**EIF5 (Eukaryotic translation initiation factor 5), Chlorocebus sabaeus [A0A0D9RCI1]**

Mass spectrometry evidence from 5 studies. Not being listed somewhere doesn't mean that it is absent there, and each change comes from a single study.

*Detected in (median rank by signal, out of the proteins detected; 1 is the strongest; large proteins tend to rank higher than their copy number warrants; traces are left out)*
  COS-7 cells: #1300 of 7900 (1 study)
  Vero E6 cells (Chlorocebus sabaeus with Severe acute respiratory syndrome coronavirus 2): #1000 of 4300 (4 studies, 760 to 1900)
  Vero E6 cells: #1300 of 5100 (2 studies, 950 to 1700)